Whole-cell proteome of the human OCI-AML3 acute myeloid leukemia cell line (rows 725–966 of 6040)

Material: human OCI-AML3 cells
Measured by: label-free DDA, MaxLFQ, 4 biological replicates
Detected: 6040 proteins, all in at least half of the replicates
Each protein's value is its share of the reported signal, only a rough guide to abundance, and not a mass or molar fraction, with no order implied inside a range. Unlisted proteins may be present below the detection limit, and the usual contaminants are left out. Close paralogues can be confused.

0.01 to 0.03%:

| Gene | Protein name |
| --- | --- |
| ABCF2 | ATP-binding cassette sub-family F member 2 |
| ABHD14B | Putative protein-lysine deacylase ABHD14B |
| ACAA2 | 3-ketoacyl-CoA thiolase, mitochondrial |
| ACSL1 | Long-chain-fatty-acid--CoA ligase 1 |
| ACTL6A | Actin-like protein 6A |
| ACY1 | Aminoacylase-1 |
| ADSL | Adenylosuccinate lyase |
| AFG3L2 | Mitochondrial inner membrane m-AAA protease component AFG3L2 |
| AIFM1 | Apoptosis-inducing factor 1, mitochondrial |
| AIP | AH receptor-interacting protein |
| AKR1B1 | Aldo-keto reductase family 1 member B1 |
| ANP32E | Acidic leucine-rich nuclear phosphoprotein 32 family member E |
| ANXA1 | Annexin A1 |
| AP2A1 | AP-2 complex subunit alpha-1 |
| APEH | Acylamino-acid-releasing enzyme |
| APOBR | Apolipoprotein B receptor |
| ARFGEF1 | Brefeldin A-inhibited guanine nucleotide-exchange protein 1 |
| ARHGAP17 | Rho GTPase-activating protein 17 |
| ARL8B | ADP-ribosylation factor-like protein 8B |
| ATXN2L | Ataxin-2-like protein |
| B2M | Beta-2-microglobulin |
| B4DLN1 | Mitochondrial dicarboxylate carrier |
| BAZ1A | Bromodomain adjacent to zinc finger domain protein 1A |
| BAZ1B | Tyrosine-protein kinase BAZ1B |
| BOLA2 | BolA-like protein 2 |
| BUB3 | Mitotic checkpoint protein BUB3 |
| BZW1 | eIF5-mimic protein 2 |
| BZW2 | eIF5-mimic protein 1 |
| CALU | Calumenin |
| CAMK2D | Calcium/calmodulin-dependent protein kinase type II subunit delta |
| CAPN1 | Calpain-1 catalytic subunit |
| CCAR1 | Cell division cycle and apoptosis regulator protein 1 |
| CDC5L | Cell division cycle 5-like protein |
| CDK1 | Cyclin-dependent kinase 1 |
| CENPF | Centromere protein F |
| CHORDC1 | Cysteine and histidine-rich domain-containing protein 1 |
| CIP29 | CIP29 protein |
| CLUH | Clustered mitochondria protein homolog |
| COMT | Catechol O-methyltransferase |
| COPE | Coatomer subunit epsilon |
| CORO1B | Coronin-1B |
| CORO7 | Coronin-7 |
| COTL1 | Coactosin-like protein |
| CPNE1 | Copine-1 |
| CPSF6 | Cleavage and polyadenylation specificity factor subunit 6 |
| CSK | Tyrosine-protein kinase CSK |
| CSTB | Cystatin-B |
| CTSD | Cathepsin D |
| CYC1 | Cytochrome c1, heme protein, mitochondrial |
| DAP | Death-associated protein 1 |
| DBI | Acyl-CoA-binding protein |
| DCTN1 | Dynactin subunit 1 |
| DDX18 | ATP-dependent RNA helicase DDX18 |
| DDX24 | ATP-dependent RNA helicase DDX24 |
| DDX42 | ATP-dependent RNA helicase DDX42 |
| DDX6 | Probable ATP-dependent RNA helicase DDX6 |
| DHRS9 | Dehydrogenase/reductase SDR family member 9 |
| DHX30 | ATP-dependent RNA helicase DHX30 |
| DKC1 | H/ACA ribonucleoprotein complex subunit DKC1 |
| DLST | Dihydrolipoyllysine-residue succinyltransferase component of 2-oxoglutarate dehydrogenase complex, mitochondrial |
| DNAJC7 | DnaJ homolog subfamily C member 7 |
| DNAJC8 | DnaJ homolog subfamily C member 8 |
| DOCK10 | Dedicator of cytokinesis protein 10 |
| DOCK2 | Dedicator of cytokinesis protein 2 |
| DOCK8 | Dedicator of cytokinesis protein 8 |
| EDC4 | Enhancer of mRNA-decapping protein 4 |
| EDF1 | Endothelial differentiation-related factor 1 |
| EIF2A | Eukaryotic translation initiation factor 2A |
| EIF3H | Eukaryotic translation initiation factor 3 subunit H |
| EIF3K | Eukaryotic translation initiation factor 3 subunit K |
| EIF3M | Eukaryotic translation initiation factor 3 subunit M |
| EIF4E | Eukaryotic translation initiation factor 4E |
| EIF4G2 | Eukaryotic translation initiation factor 4 gamma 2 |
| EIF4H | Eukaryotic translation initiation factor 4H |
| ENSA | Alpha-endosulfine |
| EPB41L2 | Band 4.1-like protein 2 |
| ETF1 | Eukaryotic peptide chain release factor subunit 1 |
| EXOSC10 | Exosome complex component 10 |
| FAM120A | Constitutive coactivator of PPAR-gamma-like protein 1 |
| FARSA | Phenylalanine--tRNA ligase alpha subunit |
| FAU | Ubiquitin-like FUBI-ribosomal protein eS30 fusion protein |
| FKBP1A | Peptidyl-prolyl cis-trans isomerase FKBP1A |
| GAA | Lysosomal alpha-glucosidase |
| GEMIN5 | Gem-associated protein 5 |
| GLG1 | Golgi apparatus protein 1 |
| GLRX3 | Glutaredoxin-3 |
| GPX1 | Glutathione peroxidase 1 |
| GSTK1 | Glutathione S-transferase kappa 1 |
| GTPBP4 | GTP-binding protein 4 |
| H1-4 | Histone H1.4 |
| H2AC11/H2AC14/H2AC12/… | Histone H2A type 1 |
| H2AC21 | Histone H2A type 2-B |
| H3C1 | Histone H3.1 |
| HADH | Hydroxyacyl-coenzyme A dehydrogenase, mitochondrial |
| HARS1 | Histidine--tRNA ligase, cytoplasmic |
| HDAC1 | Histone deacetylase 1 |
| HIP1 | Huntingtin-interacting protein 1 |
| HMGN1 | Non-histone chromosomal protein HMG-14 |
| HNRNPH3 | Heterogeneous nuclear ribonucleoprotein H3 |
| HPRT1 | Hypoxanthine-guanine phosphoribosyltransferase |
| HSPB1 | Heat shock protein beta-1 |
| IDH3A | Isocitrate dehydrogenase [NAD] subunit alpha, mitochondrial |
| IGF2BP2 | Insulin-like growth factor 2 mRNA-binding protein 2 |
| IPO9 | Importin-9 |
| ITGA5 | Integrin alpha-5 |
| KCNAB2 | Voltage-gated potassium channel subunit beta-2 |
| LAMP1 | Lysosome-associated membrane glycoprotein 1 |
| LAMP2 | Lysosome-associated membrane glycoprotein 2 |
| LBR | Delta(14)-sterol reductase LBR |
| LETM1 | Mitochondrial proton/calcium exchanger protein |
| LMAN1 | Protein ERGIC-53 |
| LYPLA1 | Acyl-protein thioesterase 1 |
| MAT2B | Methionine adenosyltransferase 2 subunit beta |
| MBNL1 | Muscleblind-like protein 1 |
| ME2 | NAD-dependent malic enzyme, mitochondrial |
| MOGS | Mannosyl-oligosaccharide glucosidase |
| MRE11 | Double-strand break repair protein MRE11 |
| MT-CO2 | Cytochrome c oxidase subunit 2 |
| MTCH2 | Mitochondrial carrier homolog 2 |
| MTREX | Exosome RNA helicase MTR4 |
| NANS | N-acetylneuraminate-9-phosphate synthase |
| NAP1L4 | Nucleosome assembly protein 1-like 4 |
| NARS1 | Asparagine--tRNA ligase, cytoplasmic |
| NDUFS1 | NADH-ubiquinone oxidoreductase 75 kDa subunit, mitochondrial |
| NIT2 | Omega-amidase NIT2 |
| NME1 | Nucleoside diphosphate kinase A |
| NUCB2 | Nucleobindin-2 |
| NUDT21 | Cleavage and polyadenylation specificity factor subunit 5 |
| NUP155 | Nuclear pore complex protein Nup155 |
| NUP205 | Nuclear pore complex protein Nup205 |
| NUP214 | Nuclear pore complex protein Nup214 |
| NUP50 | Nuclear pore complex protein Nup50 |
| NUP98 | Nuclear pore complex protein Nup98-Nup96 |
| OPA1 | Dynamin-like GTPase OPA1, mitochondrial |
| OTUB1 | Ubiquitin thioesterase OTUB1 |
| PABPN1/BCL2L2 | Polyadenylate-binding protein 2 |
| PACSIN2 | Protein kinase C and casein kinase substrate in neurons protein 2 |
| PCM1 | Pericentriolar material 1 protein |
| PCNP | PEST proteolytic signal-containing nuclear protein |
| PDCD11 | Protein RRP5 homolog |
| PDCD4 | Programmed cell death protein 4 |
| PDCD6 | Programmed cell death protein 6 |
| PDHA1 | Pyruvate dehydrogenase E1 component subunit alpha, somatic form, mitochondrial |
| PLPBP | Pyridoxal phosphate homeostasis protein |
| PMPCA | Mitochondrial-processing peptidase subunit alpha |
| POLR2A | DNA-directed RNA polymerase II subunit RPB1 |
| PPA2 | Inorganic pyrophosphatase 2, mitochondrial |
| PPP2CA | Serine/threonine-protein phosphatase 2A catalytic subunit alpha isoform |
| PREP | Prolyl endopeptidase |
| PRKAR1A | cAMP-dependent protein kinase type I-alpha regulatory subunit |
| PRPF40A | Pre-mRNA-processing factor 40 homolog A |
| PSIP1 | PC4 and SFRS1-interacting protein |
| PSMA2 | Proteasome subunit alpha type-2 |
| PSMB2 | Proteasome subunit beta type-2 |
| PSMB7 | Proteasome subunit beta type-7 |
| PSMB8 | Proteasome subunit beta type-8 |
| PSMC2 | 26S proteasome regulatory subunit 7 |
| PSMC3 | 26S proteasome regulatory subunit 6A |
| PSMC5 | 26S proteasome regulatory subunit 8 |
| PSMC6 | 26S proteasome regulatory subunit 10B |
| PSMD12 | 26S proteasome non-ATPase regulatory subunit 12 |
| PSMD6 | 26S proteasome non-ATPase regulatory subunit 6 |
| PSME3 | Proteasome activator complex subunit 3 |
| RAB10 | Ras-related protein Rab-10 |
| RAB14 | Ras-related protein Rab-14 |
| RAB5C | Ras-related protein Rab-5C |
| RAVER1 | Ribonucleoprotein PTB-binding 1 |
| RBM3 | RNA-binding protein 3 |
| RBM39 | RNA-binding protein 39 |
| RCSD1 | CapZ-interacting protein |
| RO60 | RNA-binding protein RO60 |
| ROCK2 | Rho-associated protein kinase 2 |
| RPA1 | Replication protein A 70 kDa DNA-binding subunit |
| RPA2 | Replication protein A 32 kDa subunit |
| RPL22 | Large ribosomal subunit protein eL22 |
| RPL35 | Large ribosomal subunit protein uL29 |
| RPL36AL | Ribosomal protein eL42-like |
| RPS29 | Small ribosomal subunit protein uS14 |
| RRP12 | RRP12-like protein |
| S100A9 | Protein S100-A9 |
| SAFB | Scaffold attachment factor B1 |
| SART1 | U4/U6.U5 tri-snRNP-associated protein 1 |
| SCP2 | Sterol carrier protein 2 |
| SCRIB | Protein scribble homolog |
| SEC16A | Protein transport protein Sec16A |
| SEPTIN7 | Septin-7 |
| SEPTIN9 | Septin-9 |
| SERPINB8 | Serpin B8 |
| SF1 | Splicing factor 1 |
| SFXN1 | Sideroflexin-1 |
| SFXN3 | Sideroflexin-3 |
| SH3BGRL | Adapter SH3BGRL |
| SLC25A5 | ADP/ATP translocase 2 |
| SMARCA4 | SWI/SNF-related matrix-associated actin-dependent regulator of chromatin subfamily A member 4 |
| SMCHD1 | Structural maintenance of chromosomes flexible hinge domain-containing protein 1 |
| SNRNP40 | U5 small nuclear ribonucleoprotein 40 kDa protein |
| SNRPA | U1 small nuclear ribonucleoprotein A |
| SNRPA1 | U2 small nuclear ribonucleoprotein A' |
| SNRPG/SNRPGP15 | Small nuclear ribonucleoprotein G |
| SNU13 | NHP2-like protein 1 |
| SON | Protein SON |
| SPTAN1 | Spectrin alpha chain, non-erythrocytic 1 |
| SPTBN1 | Spectrin beta chain, non-erythrocytic 1 |
| SRM | Spermidine synthase |
| SRP14 | Signal recognition particle 14 kDa protein |
| SRP72 | Signal recognition particle subunit SRP72 |
| STT3A | Dolichyl-diphosphooligosaccharide--protein glycosyltransferase subunit STT3A |
| STXBP2 | Syntaxin-binding protein 2 |
| SUCLG2 | Succinate--CoA ligase [GDP-forming] subunit beta, mitochondrial |
| SUN2 | SUN domain-containing protein 2 |
| SUPT6H | Transcription elongation factor SPT6 |
| SYK | Tyrosine-protein kinase SYK |
| TBRG4 | FAST kinase domain-containing protein 4 |
| TECR | Very-long-chain enoyl-CoA reductase |
| TFRC | Transferrin receptor protein 1 |
| THOC2 | THO complex subunit 2 |
| THOP1 | Thimet oligopeptidase |
| TMX1 | Thioredoxin-related transmembrane protein 1 |
| TPD52L2 | Tumor protein D54 |
| TRIM25 | E3 ubiquitin/ISG15 ligase TRIM25 |
| TSN | Translin |
| TUBB8/TUBB8B | Tubulin beta-8 chain |
| TWF2 | Twinfilin-2 |
| U2SURP | U2 snRNP-associated SURP motif-containing protein |
| UBA6 | Ubiquitin-like modifier-activating enzyme 6 |
| UBE2M | NEDD8-conjugating enzyme Ubc12 |
| UBTF | Nucleolar transcription factor 1 |
| UCHL5 | Ubiquitin carboxyl-terminal hydrolase |
| UHRF1 | E3 ubiquitin-protein ligase UHRF1 |
| UQCRFS1/UQCRFS1P1 | Cytochrome b-c1 complex subunit Rieske, mitochondrial |
| UQCRH | Cytochrome b-c1 complex subunit 6, mitochondrial |
| USO1 | General vesicular transport factor p115 |
| USP14 | Ubiquitin carboxyl-terminal hydrolase 14 |
| VAMP8 | Vesicle-associated membrane protein 8 |
| VASP | Vasodilator-stimulated phosphoprotein |
| VPS29 | Vacuolar protein sorting-associated protein 29 |
| VPS4B | Vacuolar protein sorting-associated protein 4B |
| VRK1 | Serine/threonine-protein kinase VRK1 |
| WDR11 | WD repeat-containing protein 11 |
| XPNPEP1 | Xaa-Pro aminopeptidase 1 |
| XPO5 | Exportin-5 |
| ZNF207 | BUB3-interacting and GLEBS motif-containing protein ZNF207 |